L1CAM – Neural cell adhesion molecule L1 in Bos taurus

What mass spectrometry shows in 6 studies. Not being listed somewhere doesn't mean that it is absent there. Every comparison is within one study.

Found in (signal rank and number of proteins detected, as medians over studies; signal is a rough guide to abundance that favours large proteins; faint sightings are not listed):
• arcuate nucleus: rank 150 of 4300 (1 study)
• cerebral cortex: rank 320 of 1200 (1 study)
• kidney: rank 1600 of 5200 (1 study)
• peripheral blood lymphocytes: rank 1200 of 1900 (1 study)
• MDBK cells (Bos taurus with Caprine alphaherpesvirus 1): rank 1900 of 3100 (1 study)
• MDBK cells: rank 1900 of 3100 (1 study)

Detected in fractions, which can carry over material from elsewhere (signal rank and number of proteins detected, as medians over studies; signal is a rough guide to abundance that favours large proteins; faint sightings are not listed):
• rod outer segments, membranes: rank 310 of 2900 (1 study)